**Mcpt8, Mast cell protease 8 in Rattus norvegicus**

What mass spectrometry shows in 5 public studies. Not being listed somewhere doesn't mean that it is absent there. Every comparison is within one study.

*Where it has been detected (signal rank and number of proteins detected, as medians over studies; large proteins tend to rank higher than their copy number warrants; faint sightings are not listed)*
lung; #1000 of 5100 (3 studies, 730 to 3900)
spleen; #750 of 2600 (1 study)
liver; #2900 of 4900 (2 studies, 1800 to 4000)

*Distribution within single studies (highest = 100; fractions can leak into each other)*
spleen 100, lung 65, liver 18
lung 100

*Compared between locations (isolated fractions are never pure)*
defect callus with scaffold vs contralateral bone, non-diabetic rats, 21 days, in femoral bone tissue of rats: 2.7x lower (n=4)
defect callus with scaffold vs contralateral bone, diabetic rats, 21 days, in femoral bone tissue of rats: 1.7x lower (n=4)
kidney vs lung, in Rattus norvegicus: quantified only in lung (n=8, technical repeats)
lung vs kidney, in Rattus norvegicus: quantified only in lung (n=4)